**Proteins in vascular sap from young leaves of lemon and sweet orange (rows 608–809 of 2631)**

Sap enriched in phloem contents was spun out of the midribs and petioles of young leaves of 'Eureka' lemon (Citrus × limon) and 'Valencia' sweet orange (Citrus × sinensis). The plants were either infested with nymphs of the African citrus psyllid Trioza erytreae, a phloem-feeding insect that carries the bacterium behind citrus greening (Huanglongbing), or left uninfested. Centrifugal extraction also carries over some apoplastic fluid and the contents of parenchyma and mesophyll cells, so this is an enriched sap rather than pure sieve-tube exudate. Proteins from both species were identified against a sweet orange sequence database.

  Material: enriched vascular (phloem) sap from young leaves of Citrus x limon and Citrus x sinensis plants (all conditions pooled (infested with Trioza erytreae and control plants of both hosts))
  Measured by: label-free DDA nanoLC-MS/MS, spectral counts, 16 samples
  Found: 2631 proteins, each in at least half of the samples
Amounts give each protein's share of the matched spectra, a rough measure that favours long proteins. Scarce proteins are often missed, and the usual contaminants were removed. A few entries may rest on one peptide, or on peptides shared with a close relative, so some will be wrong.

Gene	Description	Amount (%)	Found in
CISIN_1g0442941mg	Amidase domain-containing protein	0.043	16/16
CISIN_1g015131mg	malate dehydrogenase	0.042	16/16
CISIN_1g014638mg	Sucrose-phosphatase	0.042	16/16
CISIN_1g028574mg	Peptidyl-prolyl cis-trans isomerase	0.042	16/16
CISIN_1g046801mg	CS domain-containing protein	0.042	16/16
CISIN_1g0180202mg	GFO_IDH_MocA domain-containing protein	0.042	16/16
CISIN_1g029714mg	Pectinesterase	0.042	16/16
CISIN_1g031857mg	Ribosomal_S13_N domain-containing protein	0.042	16/16
CISIN_1g020412mg	Peroxidase	0.042	16/16
CISIN_1g021578mg	SOR_SNZ domain-containing protein	0.042	16/16
CISIN_1g038680mg	HIT domain-containing protein	0.042	16/16
CISIN_1g016293mg	Phosphoglycolate phosphatase	0.042	16/16
CISIN_1g006929mg	Glutathione hydrolase	0.042	16/16
CISIN_1g001541mg	Sucrose-phosphate synthase	0.042	16/16
CISIN_1g021388mg	Uncharacterized protein	0.041	16/16
CISIN_1g018860mg	WD_REPEATS_REGION domain-containing protein	0.041	16/16
CISIN_1g032061mg	SERPIN domain-containing protein	0.041	15/16
CISIN_1g0026962mg	RPN1_RPN2_N domain-containing protein	0.041	16/16
CISIN_1g009774mg	Probable bifunctional methylthioribulose-1-phosphate dehydratase/enolase-phosphatase E1	0.041	16/16
CISIN_1g002164mg	Peptidase_S9 domain-containing protein	0.041	16/16
CISIN_1g014834mg	Acetohydroxy-acid reductoisomerase	0.041	16/16
CISIN_1g041836mg	Uncharacterized protein	0.041	14/16
CISIN_1g011046mg	AMP_N domain-containing protein	0.041	16/16
CISIN_1g0154951mg	Thiolase_C domain-containing protein	0.04	16/16
CISIN_1g002522mg	Eukaryotic translation initiation factor 3 subunit C	0.04	13/16
CISIN_1g028667mg	CBS domain-containing protein	0.04	16/16
CISIN_1g020501mg	Cysteine synthase	0.04	16/16
CISIN_1g033138mg	Uncharacterized protein	0.04	16/16
CISIN_1g001190mg	CTLH domain-containing protein	0.04	16/16
CISIN_1g012061mg	Glycosyltransferase	0.04	16/16
CISIN_1g001249mg	TOG domain-containing protein	0.04	14/16
CISIN_1g016330mg	Chalcone synthase	0.04	16/16
CISIN_1g046220mg	Uncharacterized protein	0.04	16/16
CISIN_1g031095mg	60S ribosomal protein L12	0.04	16/16
CISIN_1g033267mg	Ribosomal protein L29	0.04	16/16
CISIN_1g015465mg	OBG-type G domain-containing protein	0.04	16/16
CISIN_1g027147mg	FabA domain-containing protein	0.04	16/16
CISIN_1g0043292mg	Phospholipase A-2-activating protein	0.04	16/16
CISIN_1g023621mg	Sod_Cu domain-containing protein	0.04	16/16
CISIN_1g0098681mg	glycerol kinase	0.04	16/16
CISIN_1g030169mg	CoA_binding domain-containing protein	0.039	16/16
CISIN_1g002363mg	Heat shock 70 kDa protein 17	0.039	16/16
CISIN_1g011615mg	Pectate lyase superfamily protein domain-containing protein	0.039	8/16
CISIN_1g011659mg	Pectate lyase superfamily protein domain-containing protein	0.039	16/16
CISIN_1g012107mg	Citrate synthase	0.039	16/16
CISIN_1g022111mg	WD_REPEATS_REGION domain-containing protein	0.039	16/16
CISIN_1g000934mg	TIP120 domain-containing protein	0.039	16/16
CISIN_1g026175mg	Proteasome subunit beta	0.039	16/16
CISIN_1g012221mg	PKS_KS domain-containing protein	0.038	16/16
CISIN_1g013439mg	Tubulin beta chain	0.038	13/16
CISIN_1g0197952mg	NAD(P)-bd_dom domain-containing protein	0.038	16/16
CISIN_1g010278mg	Tr-type G domain-containing protein	0.038	16/16
CISIN_1g018448mg	40S ribosomal protein SA	0.038	16/16
CISIN_1g028030mg	Peroxiredoxin	0.038	16/16
CISIN_1g018060mg	NTP_transferase domain-containing protein	0.038	14/16
CISIN_1g039683mg	pyruvate, phosphate dikinase	0.038	16/16
CISIN_1g029400mg	Carboxypeptidase	0.038	16/16
CISIN_1g014592mg	Elongation factor 1-gamma	0.038	16/16
CISIN_1g017236mg	PKS_AT domain-containing protein	0.038	16/16
CISIN_1g013861mg	porphobilinogen synthase	0.038	16/16
CISIN_1g022412mg	MBD domain-containing protein	0.038	16/16
CISIN_1g015559mg	VWFA domain-containing protein	0.038	16/16
CISIN_1g001939mg	L-arabinokinase	0.038	14/16
CISIN_1g020461mg	Eukaryotic translation initiation factor 3 subunit I	0.038	15/16
CISIN_1g016933mg	alcohol dehydrogenase	0.038	16/16
CISIN_1g021654mg	Cupin_2 domain-containing protein	0.038	13/16
CISIN_1g008815mg	WPP domain-containing protein	0.037	16/16
CISIN_1g030603mg	Peptidyl-prolyl cis-trans isomerase	0.037	16/16
CISIN_1g015750mg	beta-ketoacyl-[acyl-carrier-protein] synthase III	0.037	16/16
CISIN_1g029019mg	Aldedh domain-containing protein	0.037	16/16
CISIN_1g0075041mg	ACOX domain-containing protein	0.037	16/16
CISIN_1g046556mg	Succinate dehydrogenase [ubiquinone] flavoprotein subunit, mitochondrial	0.037	16/16
CISIN_1g025591mg	40S ribosomal protein S6	0.037	15/16
CISIN_1g035486mg	Homoserine dehydrogenase	0.037	16/16
CISIN_1g0388171mg	Alpha-galactosidase	0.037	16/16
CISIN_1g020013mg	Nitronate monooxygenase domain-containing protein	0.037	16/16
CISIN_1g010049mg	Beta-glucosidase 44	0.037	16/16
CISIN_1g032139mg	Ribosomal_L18e/L15P domain-containing protein	0.037	16/16
CISIN_1g016608mg	Pectin acetylesterase	0.037	16/16
CISIN_1g032309mg	40S ribosomal protein S19	0.037	16/16
CISIN_1g0217371mg	NmrA domain-containing protein	0.037	16/16
CISIN_1g0105881mg	Beta-glucosidase	0.037	16/16
CISIN_1g016507mg	alcohol dehydrogenase	0.036	15/16
CISIN_1g012852mg	Alpha-galactosidase	0.036	16/16
CISIN_1g020726mg	Uncharacterized protein	0.036	16/16
CISIN_1g027607mg	GTP-binding nuclear protein	0.036	11/16
CISIN_1g016716mg	4-(cytidine 5'-diphospho)-2-C-methyl-D-erythritol kinase	0.036	16/16
CISIN_1g008946mg	4-coumarate--CoA ligase	0.036	16/16
CISIN_1g017359mg	Nucleosome assembly protein	0.036	16/16
CISIN_1g044734mg	Pectinesterase	0.036	16/16
CISIN_1g0159921mg	Epimerase domain-containing protein	0.036	16/16
CISIN_1g004955mg	Phenylalanine ammonia-lyase	0.036	14/16
CISIN_1g025388mg	20 kDa chaperonin, chloroplastic	0.036	16/16
CISIN_1g0115531mg	AAA+ ATPase domain-containing protein	0.036	16/16
CISIN_1g0311091mg	Cupin_3 domain-containing protein	0.036	16/16
CISIN_1g016237mg	DJ-1/PfpI domain-containing protein	0.036	16/16
CISIN_1g044485mg	(21S)-21-acetoxyl-apo-melianone synthase SDR	0.036	14/16
CISIN_1g001962mg	Protein TPLATE	0.036	13/16
CISIN_1g009680mg	Serine hydroxymethyltransferase	0.036	16/16
CISIN_1g0147461mg	Pyruvate kinase	0.036	16/16
CISIN_1g0196392mg	GST N-terminal domain-containing protein	0.036	16/16
CISIN_1g018231mg	Serine hydroxymethyltransferase	0.036	16/16
CISIN_1g007936mg	Pyruvate kinase	0.036	13/16
CISIN_1g020617mg	Cysteine synthase	0.036	16/16
CISIN_1g012353mg	3-hydroxy-3-methylglutaryl coenzyme A synthase	0.036	15/16
CISIN_1g015194mg	MPN domain-containing protein	0.036	16/16
CISIN_1g014581mg	DHO_dh domain-containing protein	0.036	16/16
CISIN_1g000012mg	HECT-type E3 ubiquitin transferase	0.036	13/16
CISIN_1g001242mg	ubiquitinyl hydrolase 1	0.036	13/16
CISIN_1g028623mg	Ribosomal protein L13a	0.036	16/16
CISIN_1g030729mg	Phytocyanin domain-containing protein	0.035	16/16
CISIN_1g0260372mg	Thaumatin-like protein	0.035	16/16
CISIN_1g002048mg	Importin N-terminal domain-containing protein	0.035	16/16
CISIN_1g047180mg	Aspartate aminotransferase	0.035	16/16
CISIN_1g030771mg	Ribosomal_L18e/L15P domain-containing protein	0.035	16/16
CISIN_1g026531mg	PII protein	0.035	16/16
CISIN_1g019293mg	NAD(P)-bd_dom domain-containing protein	0.035	16/16
CISIN_1g005031mg	Phenylalanine ammonia-lyase	0.035	16/16
CISIN_1g017101mg	Ribokinase	0.035	16/16
CISIN_1g043456mg	AA_TRNA_LIGASE_II domain-containing protein	0.035	16/16
CISIN_1g0120982mg	Orn_Arg_deC_N domain-containing protein	0.035	16/16
CISIN_1g015153mg	Lipase_GDSL domain-containing protein	0.034	16/16
CISIN_1g015029mg	SGT1	0.034	15/16
CISIN_1g0190622mg	Epimerase domain-containing protein	0.034	16/16
CISIN_1g036924mg	ELFV_dehydrog domain-containing protein	0.034	16/16
CISIN_1g0042381mg	Protein transport protein SEC23	0.034	16/16
CISIN_1g032125mg	40S ribosomal protein S16	0.034	16/16
CISIN_1g0066801mg	AA_TRNA_LIGASE_II domain-containing protein	0.034	16/16
CISIN_1g043800mg	Stress-response A/B barrel domain-containing protein	0.034	16/16
CISIN_1g018253mg	4-hydroxy-tetrahydrodipicolinate synthase	0.034	16/16
CISIN_1g011684mg	Dihydrolipoamide acetyltransferase component of pyruvate dehydrogenase complex	0.034	16/16
CISIN_1g013871mg	eIF2A domain-containing protein	0.034	16/16
CISIN_1g013391mg	Tubulin beta chain	0.034	13/16
CISIN_1g044265mg	Aldehyde oxidase GLOX	0.033	16/16
CISIN_1g000570mg	Tr-type G domain-containing protein	0.033	14/16
CISIN_1g030240mg	Phytocyanin domain-containing protein	0.033	16/16
CISIN_1g040984mg	Actin	0.033	16/16
CISIN_1g043334mg	Methionine S-methyltransferase	0.033	16/16
CISIN_1g005564mg	assimilatory sulfite reductase (ferredoxin)	0.033	16/16
CISIN_1g022295mg	Uncharacterized protein	0.033	15/16
CISIN_1g011131mg	X8 domain-containing protein	0.033	16/16
CISIN_1g014116mg	Hydroxcinnamoyl-CoA quinate/shikimate hydroxycinnamoyltransferase	0.033	16/16
CISIN_1g027956mg	glutathione transferase	0.033	16/16
CISIN_1g024994mg	(21S)-21-acetoxyl-apo-melianone synthase SDR	0.033	16/16
CISIN_1g016424mg	Malate dehydrogenase	0.033	16/16
CISIN_1g021048mg	Gnk2-homologous domain-containing protein	0.033	16/16
CISIN_1g018224mg	Iso_dh domain-containing protein	0.032	16/16
CISIN_1g0212821mg	AB hydrolase-1 domain-containing protein	0.032	16/16
CISIN_1g011097mg	argininosuccinate synthase	0.032	16/16
CISIN_1g043633mg	Uncharacterized protein	0.032	16/16
CISIN_1g022834mg	Uncharacterized protein	0.032	16/16
CISIN_1g0227102mg	NAD_binding_1 domain-containing protein	0.032	16/16
CISIN_1g042301mg	Glutathione S-transferase	0.032	16/16
CISIN_1g004815mg	AMP-binding domain-containing protein	0.032	16/16
CISIN_1g026752mg	NAD(P)-bd_dom domain-containing protein	0.032	16/16
CISIN_1g0150282mg	Glyco_hydro_38N domain-containing protein	0.032	16/16
CISIN_1g005466mg	GSDH domain-containing protein	0.032	16/16
CISIN_1g015702mg	Pectate lyase	0.032	16/16
CISIN_1g020966mg	Peroxidase	0.032	15/16
CISIN_1g0192781mg	PEROXIDASE_4 domain-containing protein	0.032	16/16
CISIN_1g024207mg	PRISE-like Rossmann-fold domain-containing protein	0.032	16/16
CISIN_1g0066802mg	tRNA_SAD domain-containing protein	0.032	16/16
CISIN_1g009763mg	Pre-mRNA-processing factor 19	0.032	16/16
CISIN_1g014555mg	PCI domain-containing protein	0.032	16/16
CISIN_1g0012762mg	PDZ domain-containing protein	0.032	15/16
CISIN_1g0094072mg	Aldedh domain-containing protein	0.032	16/16
CISIN_1g017915mg	HABP4_PAI-RBP1 domain-containing protein	0.032	16/16
THI1	Thiamine thiazole synthase, chloroplastic	0.032	16/16
CISIN_1g0066451mg	ACB domain-containing protein	0.032	14/16
CISIN_1g0019001mg	PPDK_N domain-containing protein	0.032	16/16
CISIN_1g040562mg	Peptidase A1 domain-containing protein	0.031	16/16
CISIN_1g044243mg	Uncharacterized protein	0.031	9/16
CISIN_1g027725mg	Germin-like protein	0.031	16/16
CISIN_1g0375832mg	X8 domain-containing protein	0.031	16/16
CISIN_1g024947mg	Ribosomal_L2_C domain-containing protein	0.031	16/16
CISIN_1g026496mg	Proteasome subunit alpha type	0.031	16/16
CISIN_1g010640mg	Inosine-5'-monophosphate dehydrogenase	0.031	16/16
CISIN_1g033398mg	60S ribosomal protein L34	0.031	16/16
CISIN_1g013007mg	Elongation factor Tu	0.031	13/16
CISIN_1g0010931mg	Uncharacterized protein	0.031	12/16
CISIN_1g006594mg	Dihydrolipoamide acetyltransferase component of pyruvate dehydrogenase complex	0.03	16/16
CISIN_1g0180201mg	GFO/IDH/MocA-like oxidoreductase domain-containing protein	0.03	16/16
CISIN_1g0038271mg	HATPase_c domain-containing protein	0.03	16/16
CISIN_1g0464511mg	WD_REPEATS_REGION domain-containing protein	0.03	15/16
CISIN_1g037721mg	Glycosyltransferase	0.03	16/16
CISIN_1g009957mg	PALP domain-containing protein	0.03	16/16
CISIN_1g026136mg	Ribosomal protein L30 ferredoxin-like fold domain-containing protein	0.03	16/16
CISIN_1g016548mg	phosphoribosylformylglycinamidine cyclo-ligase	0.03	14/16
CISIN_1g000717mg	AIG1-type G domain-containing protein	0.03	15/16
CISIN_1g003025mg	Glyco_transf_20 domain-containing protein	0.03	14/16
CISIN_1g0374612mg	ubiquitinyl hydrolase 1	0.03	16/16
CISIN_1g025155mg	allene-oxide cyclase	0.03	16/16
CISIN_1g020174mg	Aldo_ket_red domain-containing protein	0.03	14/16
CISIN_1g020050mg	Peroxidase	0.03	16/16
CISIN_1g007518mg	MGS domain-containing protein	0.03	16/16
CISIN_1g029536mg	Caffeoyl-CoA O-methyltransferase	0.03	16/16
CISIN_1g018404mg	PKS_ER domain-containing protein	0.03	16/16
CISIN_1g047135mg	Ribosomal_L14e domain-containing protein	0.03	16/16
CISIN_1g027335mg	Thaumatin-like protein	0.03	15/16
CISIN_1g0046341mg	IspG C-terminal domain-containing protein	0.03	16/16
CISIN_1g0325831mg	Single-stranded DNA binding protein Ssb-like OB fold domain-containing protein	0.03	16/16
CISIN_1g0252372mg	Glyco_hydro_19_cat domain-containing protein	0.03	16/16